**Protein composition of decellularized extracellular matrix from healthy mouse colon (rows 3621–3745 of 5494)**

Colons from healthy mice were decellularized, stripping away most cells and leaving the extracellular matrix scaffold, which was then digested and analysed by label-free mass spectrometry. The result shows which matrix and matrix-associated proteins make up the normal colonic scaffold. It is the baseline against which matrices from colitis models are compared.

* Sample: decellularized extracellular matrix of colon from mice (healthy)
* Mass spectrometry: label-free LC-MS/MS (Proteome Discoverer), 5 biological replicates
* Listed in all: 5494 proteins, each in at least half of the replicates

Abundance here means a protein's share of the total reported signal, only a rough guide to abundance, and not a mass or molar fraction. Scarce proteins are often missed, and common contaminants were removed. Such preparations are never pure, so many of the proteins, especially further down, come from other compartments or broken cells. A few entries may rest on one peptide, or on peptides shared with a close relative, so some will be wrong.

3621. Cfap36 (Cilia- and flagella-associated protein 36) [2.7 ppm, usual location: nucleus and cytoplasm]
3622. Ifit3 (Interferon-induced protein with tetratricopeptide repeats 3) [2.6 ppm, usual location: cytoplasm and mitochondrion]
3623. Kif1b (Kinesin-like protein KIF1B) [2.6 ppm, usual location: cytoplasm and cytoskeleton]
3624. Dgkg (Diacylglycerol kinase gamma) [2.6 ppm, usual location: membrane and cytoplasm]
3625. Tsen34 (tRNA-splicing endonuclease subunit Sen34) [2.6 ppm, usual location: nucleus and nucleolus]
3626. Vps26c (Vacuolar protein sorting-associated protein 26C) [2.6 ppm, usual location: endosome]
3627. Ear2 (Eosinophil cationic protein 2) [2.6 ppm, usual location: cytoplasmic granule]
3628. Ccr10 (C-C chemokine receptor type 10) [2.6 ppm, usual location: cell membrane]
3629. Inhbc (Inhibin beta C chain) [2.6 ppm, usual location: secreted]
3630. Znf260 (Zinc finger protein 260) [2.6 ppm, usual location: nucleus]
3631. Gdi2 (Rab GDP dissociation inhibitor beta) [2.6 ppm, usual location: cytoplasm and membrane]
3632. Fli1 (Friend leukemia integration 1 transcription factor) [2.6 ppm, usual location: nucleus]
3633. Serbp1 (SERPINE1 mRNA-binding protein 1) [2.6 ppm, usual location: cytoplasm and nucleus]
3634. Pspc1 (Paraspeckle component 1) [2.6 ppm, usual location: nucleus and nucleolus]
3635. Poldip2 (Polymerase delta-interacting protein 2) [2.6 ppm, usual location: mitochondrion and nucleus]
3636. Nudt21 (Cleavage and polyadenylation specificity factor subunit 5) [2.6 ppm, usual location: nucleus and cytoplasm]
3637. Znf668 (Zinc finger protein 668) [2.6 ppm, usual location: nucleus]
3638. Unc13d (Protein unc-13 homolog D) [2.6 ppm, usual location: cytoplasm and membrane]
3639. Dhx36 (ATP-dependent DNA/RNA helicase DHX36) [2.6 ppm, usual location: nucleus and cytoplasm]
3640. Sltm (SAFB-like transcription modulator) [2.6 ppm, usual location: nucleus]
3641. Cdca7l (Cell division cycle-associated 7-like protein) [2.6 ppm, usual location: cytoplasm and nucleus]
3642. Haus1 (HAUS augmin-like complex subunit 1) [2.6 ppm, usual location: cytoplasm and cytoskeleton]
3643. Cep68 (Centrosomal protein of 68 kDa) [2.6 ppm, usual location: cytoplasm and cytoskeleton]
3644. Rer1 (Protein RER1) [2.6 ppm, usual location: Golgi]
3645. Polr2l (DNA-directed RNA polymerases I, II, and III subunit RPABC5) [2.6 ppm, usual location: nucleus and nucleolus]
3646. Apbb1 (Amyloid beta precursor protein binding family B member 1) [2.6 ppm, usual location: cell membrane and cytoplasm]
3647. Cenpb (Major centromere autoantigen B) [2.6 ppm, usual location: nucleus and chromosome]
3648. Rbbp8 (DNA endonuclease RBBP8) [2.6 ppm, usual location: nucleus and chromosome]
3649. Srp9 (Signal recognition particle 9 kDa protein) [2.6 ppm, usual location: cytoplasm]
3650. Hspa1b (Heat shock 70 kDa protein 1B) [2.6 ppm, usual location: cytoplasm and cytoskeleton]
3651. Fscn1 (Fascin) [2.6 ppm, usual location: cytoplasm and cytosol]
3652. Snx8 (Sorting nexin-8) [2.6 ppm, usual location: early endosome membrane]
3653. Mrpl51 (Large ribosomal subunit protein mL51) [2.6 ppm, usual location: mitochondrion]
3654. Srsf5 (Serine/arginine-rich splicing factor 5) [2.6 ppm, usual location: nucleus]
3655. Nck1 (SH2/SH3 adapter protein Nck1) [2.6 ppm, usual location: cytoplasm and endoplasmic reticulum]
3656. Fnta (Protein farnesyltransferase/geranylgeranyltransferase type-1 subunit alpha) [2.6 ppm]
3657. Nemf (Ribosome quality control complex subunit NEMF) [2.6 ppm, usual location: cytoplasm and cytosol]
3658. Wbp11 (WW domain-binding protein 11) [2.6 ppm, usual location: nucleus and cytoplasm]
3659. Sf3a3 (Splicing factor 3A subunit 3) [2.6 ppm, usual location: nucleus]
3660. Larp7 (La-related protein 7) [2.6 ppm, usual location: nucleus and nucleoplasm]
3661. Agfg1 (Arf-GAP domain and FG repeat-containing protein 1) [2.6 ppm, usual location: nucleus and cytoplasmic vesicle]
3662. Papss2 (Bifunctional 3'-phosphoadenosine 5'-phosphosulfate synthase 2) [2.6 ppm]
3663. Mrpl32 (Large ribosomal subunit protein bL32m) [2.6 ppm, usual location: mitochondrion]
3664. Sub1 (Activated RNA polymerase II transcriptional coactivator p15) [2.6 ppm, usual location: nucleus]
3665. Hip1 (Huntingtin-interacting protein 1) [2.5 ppm, usual location: cytoplasm and nucleus]
3666. Braf (Serine/threonine-protein kinase B-raf) [2.5 ppm, usual location: nucleus and cytoplasm]
3667. Ly6c2 (Lymphocyte antigen 6C2) [2.5 ppm, usual location: cell membrane]
3668. Dek (Protein DEK) [2.5 ppm, usual location: nucleus]
3669. Tbc1d5 (TBC1 domain family member 5) [2.5 ppm, usual location: endosome membrane and cytoplasmic vesicle]
3670. Arid4b (AT-rich interactive domain-containing protein 4B) [2.5 ppm, usual location: nucleus]
3671. Tmlhe (Trimethyllysine dioxygenase, mitochondrial) [2.5 ppm, usual location: mitochondrion]
3672. Acsf3 (Malonate--CoA ligase ACSF3, mitochondrial) [2.5 ppm, usual location: mitochondrion]
3673. Setx (Probable helicase senataxin) [2.5 ppm, usual location: nucleus and nucleoplasm]
3674. Spice1 (Spindle and centriole-associated protein 1) [2.5 ppm, usual location: cytoplasm and cytoskeleton]
3675. Ppp2r2c (Serine/threonine-protein phosphatase 2A 55 kDa regulatory subunit B gamma isoform) [2.5 ppm]
3676. Lad1 (Ladinin-1) [2.5 ppm, usual location: secreted and extracellular space]
3677. Plscr3 (Phospholipid scramblase 3) [2.5 ppm, usual location: mitochondrion and nucleus]
3678. Ephx1 (Epoxide hydrolase 1) [2.5 ppm, usual location: microsome membrane and endoplasmic reticulum]
3679. Stxbp1 (Syntaxin-binding protein 1) [2.5 ppm, usual location: cytoplasm and cytosol]
3680. Tmx1 (Thioredoxin-related transmembrane protein 1) [2.5 ppm, usual location: endoplasmic reticulum and mitochondrion]
3681. Herc2 (E3 ubiquitin-protein ligase HERC2) [2.5 ppm, usual location: cytoplasm and cytoskeleton]
3682. Sgsm3 (Small G protein signaling modulator 3) [2.5 ppm, usual location: cytoplasm]
3683. Irag2 (Inositol 1,4,5-triphosphate receptor associated 2) [2.5 ppm, usual location: cytoplasm and endoplasmic reticulum]
3684. Ncln (BOS complex subunit NCLN) [2.5 ppm, usual location: endoplasmic reticulum]
3685. Rsrc2 (Arginine/serine-rich coiled-coil protein 2) [2.5 ppm]
3686. Pex6 (Peroxisomal ATPase PEX6) [2.5 ppm, usual location: cytoplasm and cytosol]
3687. Hivep2 (Transcription factor HIVEP2) [2.5 ppm, usual location: nucleus]
3688. Rnf216 (E3 ubiquitin-protein ligase RNF216) [2.5 ppm, usual location: cytoplasm and cytoplasmic vesicle]
3689. Banp (Protein BANP) [2.5 ppm, usual location: nucleus and cytoplasm]
3690. Polr1h (DNA-directed RNA polymerase I subunit RPA12) [2.5 ppm, usual location: nucleus and nucleolus]
3691. Nbeal2 (Neurobeachin-like protein 2) [2.5 ppm, usual location: endoplasmic reticulum]
3692. Adcy4 (Adenylate cyclase type 4) [2.5 ppm, usual location: cell membrane and cytoplasm]
3693. Trim36 (E3 ubiquitin-protein ligase Trim36) [2.5 ppm, usual location: cytoplasm and cytoplasmic vesicle]
3694. Ahsa2 (Activator of 90 kDa heat shock protein ATPase homolog 2) [2.5 ppm]
3695. Nod1 (Nucleotide-binding oligomerization domain-containing protein 1) [2.5 ppm, usual location: cell membrane and apical cell membrane]
3696. Znf687 (Zinc finger protein 687) [2.5 ppm, usual location: cytoplasm and nucleus]
3697. Clec11a (C-type lectin domain family 11 member A) [2.5 ppm, usual location: cytoplasm and secreted]
3698. Insr (Insulin receptor) [2.5 ppm, usual location: cell membrane and recycling endosome membrane]
3699. Cplx4 (Complexin-4) [2.5 ppm, usual location: synapse and cell membrane]
3700. Cope (Coatomer subunit epsilon) [2.5 ppm, usual location: cytoplasm and Golgi]
3701. Samsn1 (SAM domain-containing protein SAMSN-1) [2.5 ppm, usual location: nucleus and cytoplasm]
3702. Nob1 (RNA-binding protein NOB1) [2.5 ppm, usual location: nucleus]
3703. Alg5 (Dolichyl-phosphate beta-glucosyltransferase) [2.4 ppm, usual location: endoplasmic reticulum]
3704. Htra2 (Serine protease HTRA2, mitochondrial) [2.4 ppm, usual location: mitochondrion]
3705. Exd2 (Exonuclease 3'-5' domain-containing protein 2) [2.4 ppm, usual location: mitochondrion and nucleus]
3706. Arhgap35 (Rho GTPase-activating protein 35) [2.4 ppm, usual location: cytoplasm and cytoskeleton]
3707. Slu7 (Pre-mRNA-splicing factor SLU7) [2.4 ppm, usual location: nucleus and cytoplasm]
3708. Xxylt1 (Xyloside xylosyltransferase 1) [2.4 ppm, usual location: endoplasmic reticulum]
3709. Cox6a1 (Cytochrome c oxidase subunit 6A1, mitochondrial) [2.4 ppm, usual location: mitochondrion]
3710. Mrps35 (Small ribosomal subunit protein mS35) [2.4 ppm, usual location: mitochondrion]
3711. Cebpz (CCAAT/enhancer-binding protein zeta) [2.4 ppm, usual location: nucleus]
3712. Fcho2 (F-BAR domain only protein 2) [2.4 ppm, usual location: membrane and clathrin-coated pit]
3713. Abcb10 (ATP-binding cassette sub-family B member 10, mitochondrial) [2.4 ppm, usual location: mitochondrion]
3714. Topbp1 (DNA topoisomerase 2-binding protein 1) [2.4 ppm, usual location: nucleus and chromosome]
3715. Sptlc1 (Serine palmitoyltransferase 1) [2.4 ppm, usual location: endoplasmic reticulum]
3716. Bcl2l14 (Apoptosis facilitator Bcl-2-like protein 14) [2.4 ppm, usual location: cytoplasm]
3717. Tcea1 (Transcription elongation factor A protein 1) [2.4 ppm, usual location: nucleus]
3718. Mfge8 (Lactadherin) [2.4 ppm, usual location: membrane and secreted]
3719. Melk (Maternal embryonic leucine zipper kinase) [2.4 ppm, usual location: cell membrane]
3720. Fgfbp1 (Fibroblast growth factor-binding protein 1) [2.4 ppm, usual location: secreted and extracellular space]
3721. Rarres2 (Retinoic acid receptor responder protein 2) [2.4 ppm, usual location: secreted]
3722. Selenoh (Selenoprotein H) [2.4 ppm]
3723. Atp6v1h (V-type proton ATPase subunit H) [2.4 ppm, usual location: cytoplasmic vesicle and clathrin-coated vesicle membrane]
3724. Nrbp2 (Nuclear receptor-binding protein 2) [2.4 ppm, usual location: cytoplasm]
3725. Polr2h (DNA-directed RNA polymerases I, II, and III subunit RPABC3) [2.4 ppm, usual location: nucleus and nucleolus]
3726. Ehmt1 (Histone-lysine N-methyltransferase EHMT1) [2.4 ppm, usual location: nucleus and chromosome]
3727. Rala (Ras-related protein Ral-A) [2.4 ppm, usual location: cell membrane and cleavage furrow]
3728. Exoc2 (Exocyst complex component 2) [2.4 ppm, usual location: midbody and midbody ring]
3729. Dip2b (Disco-interacting protein 2 homolog B) [2.4 ppm, usual location: cell projection and dendrite]
3730. Lax1 (Lymphocyte transmembrane adapter 1) [2.4 ppm, usual location: cell membrane]
3731. Nxn (Nucleoredoxin) [2.4 ppm, usual location: cytoplasm and cytosol]
3732. Trmt1l (tRNA (guanine(27)-N(2))-dimethyltransferase) [2.4 ppm, usual location: nucleus and nucleolus]
3733. Phkg2 (Phosphorylase b kinase gamma catalytic chain, liver/testis isoform) [2.4 ppm]
3734. Kifbp (KIF-binding protein) [2.4 ppm, usual location: cytoplasm and cytoskeleton]
3735. Zng1 (Zinc-regulated GTPase metalloprotein activator 1) [2.4 ppm, usual location: nucleus]
3736. Lman2l (VIP36-like protein) [2.4 ppm, usual location: endoplasmic reticulum and Golgi]
3737. Mrps15 (Small ribosomal subunit protein uS15m) [2.4 ppm, usual location: mitochondrion]
3738. Syn1 (Synapsin-1) [2.4 ppm, usual location: synapse and Golgi]
3739. Kdm5b (Lysine-specific demethylase 5B) [2.4 ppm, usual location: nucleus]
3740. Dysf (Dysferlin) [2.4 ppm, usual location: cell membrane and sarcolemma]
3741. Cetn3 (Centrin-3) [2.4 ppm, usual location: cytoplasm and cytoskeleton]
3742. Akt2 (RAC-beta serine/threonine-protein kinase) [2.4 ppm, usual location: cytoplasm and nucleus]
3743. Znf319 (Zinc finger protein 319) [2.4 ppm, usual location: nucleus]
3744. Fnbp1 (Formin-binding protein 1) [2.4 ppm, usual location: cytoplasm and cytoskeleton]
3745. Mrgprf (Mas-related G-protein coupled receptor member F) [2.4 ppm, usual location: cell membrane]